# PF3D7_0809500 (Histone acetyltransferase subunit NuA4, putative) in Plasmodium falciparum

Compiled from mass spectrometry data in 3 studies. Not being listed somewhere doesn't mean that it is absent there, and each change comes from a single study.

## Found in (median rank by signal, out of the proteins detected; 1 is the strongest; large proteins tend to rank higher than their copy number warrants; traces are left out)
cultured cells | #2000 of 4200 (1 study)
asexual blood stage (Plasmodium falciparum with Homo sapiens) | #2600 of 5900 (1 study)
gametocytes | #2400 of 4300 (1 study)

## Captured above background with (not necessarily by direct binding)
GFP-trap pull-downs from nuclear extract of mixed-stage asexual Plasmodium falciparum 3D7 parasites | PF3D7_1451200-GFP pull-down vs control beads | 23-fold (n=4)